Title: Polar metabolites detected in sham-operated, vehicle-treated mouse heart (HILIC negative-mode LC-MS)

Hearts from mice given a sham operation and six weeks of vehicle injections twice daily were flash-frozen and extracted with methanol. The extracts were analysed by hydrophilic interaction chromatography (HILIC) coupled to mass spectrometry in negative ion mode. This method retains very polar compounds such as sugars, sugar phosphates and small organic acids.

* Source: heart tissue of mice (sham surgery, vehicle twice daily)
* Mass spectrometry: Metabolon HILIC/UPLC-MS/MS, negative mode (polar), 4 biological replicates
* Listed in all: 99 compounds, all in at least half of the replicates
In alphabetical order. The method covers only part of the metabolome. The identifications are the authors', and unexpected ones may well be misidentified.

* 2,3-Dihydroxy-2-methylbutyric acid
* 2,3-Dihydroxybutyric acid
* 2,3-Dihydroxyisovaleric acid
* 2,4-Dihydroxybutyric acid
* 2,6-Dihydroxybenzoic acid
* 2-Aminoadipic acid
* 2-Hydroxyadipic acid
* 2-Hydroxybutyric acid or 2-Hydroxyisobutyric acid
* 2-Hydroxyglutaric acid
* 2-Hydroxyheptanoic acid (tentative)
* 2-Hydroxyisovaleric acid
* 2-Methylcitric acid
* 2-O-Methylascorbic acid
* 2-Oxoglutaric acid
* 2-Phosphoglyceric acid
* 3,4-Dihydroxybutyric acid
* 3-Hydroxy-3-methylglutaric acid
* 3-Hydroxyadipic acid
* 3-Hydroxybutyric acid
* 3-Hydroxyisobutyric acid	detected in 2 of 4
* 3-Hydroxyisovaleric acid
* 4-Hydroxybutyric acid
* 4-Pyridoxic acid
* 5-(Galactosylhydroxy)lysine
* Acetylphosphate
* Allantoin
* alpha-Ketoglutaramate (tentative)
* Arabitol or Xylitol
* Arabonic acid or Xylonic acid
* Arachidonoyl-CoA
* Argininosuccinic acid
* Ascorbic acid 3-sulfate (tentative)
* CDP-choline
* CDP-ethanolamine
* Cholesterol sulfate
* CMP-N-acetylneuraminic acid
* Erythronic acid (tentative)
* Ethylmalonic acid
* Fructose
* Fumaric acid
* Galactonic acid
* Galactose 1-phosphate
* Gluconic acid
* Glucosamine 6-phosphate
* Glucose
* Glucose 6-phosphate
* Glucuronic acid
* Glutaric acid
* Glyceric acid
* Glycerol 3-phosphate
* Glycerophosphoethanolamine
* Glycerophosphoglycerol
* Glycerophosphoinositol (tentative)
* Gulonic acid (tentative)
* Homocitrulline	detected in 2 of 4
* Hypotaurine
* Inositol 1-phosphate
* Isocitric acid
* Lyxonic acid
* Maleic acid
* Malonic acid
* Mannitol or Sorbitol
* Mannonic acid (tentative)
* Mannose
* Mannose 6-phosphate
* Methylmalonic acid
* Methylphosphate
* Methylsuccinic acid
* myo-Inositol
* N-Acetylaspartic acid
* N-Acetylglucosamine 1-phosphate
* N-Acetylglucosamine 6-phosphate
* N-Acetylglutamic acid
* N-Acetylglycine
* N-Acetyltaurine
* N-Formylmethionine
* N-Glycolylneuraminic acid
* Oleoyl-CoA	detected in 3 of 4
* Orotic acid
* Orotidine
* Phosphocreatine
* PI 16:0/18:2
* PS 18:0_18:1
* Pyruvic acid
* Ribitol
* Ribonic acid
* Ribose 1-phosphate
* Ribulose 5-phosphate
* S-(1,2-Dicarboxyethyl)glutathione
* Salicylic acid
* Succinic acid
* Threonic acid
* Tricarballylic acid
* UDP-galactose
* UDP-glucose
* UDP-N-acetylglucosamine or UDP-N-acetylgalactosamine
* UMP
* Uracil
* Xylulose 5-phosphate

The list covers glycolytic and pentose-phosphate intermediates (glucose 6-phosphate, 2-phosphoglycerate, ribulose 5-phosphate, xylulose 5-phosphate), TCA-cycle acids and the ketone body 3-hydroxybutyrate. It also includes phosphocreatine, the heart's main short-term energy buffer, and nucleotide sugars such as UDP-glucose and UDP-N-acetylglucosamine.